== Free amino acids in gastrocnemius muscle of C57BL/10 male mice after treadmill running to exhaustion versus sedentary mice ==

Adult male C57BL/10 mice either stayed sedentary or ran a single bout on a treadmill with increasing speed until exhaustion. They were euthanized immediately afterwards. Free amino acids and related metabolites in the gastrocnemius muscle were quantified by targeted LC-MS/MS.

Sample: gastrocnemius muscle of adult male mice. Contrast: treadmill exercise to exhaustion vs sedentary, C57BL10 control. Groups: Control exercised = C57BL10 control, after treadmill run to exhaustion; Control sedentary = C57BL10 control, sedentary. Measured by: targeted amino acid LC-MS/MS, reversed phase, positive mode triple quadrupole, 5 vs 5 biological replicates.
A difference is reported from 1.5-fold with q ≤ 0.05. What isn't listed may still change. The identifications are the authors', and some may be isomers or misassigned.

Of 37 compounds tested, 1 was higher and none lower in “Control exercised” than in “Control sedentary”.

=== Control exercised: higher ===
- Tryptophan  2.1×, 5/5 agree

Tryptophan is higher after exhaustive running. This fits the known rise in free plasma tryptophan during prolonged exercise, when fatty acids displace tryptophan from albumin.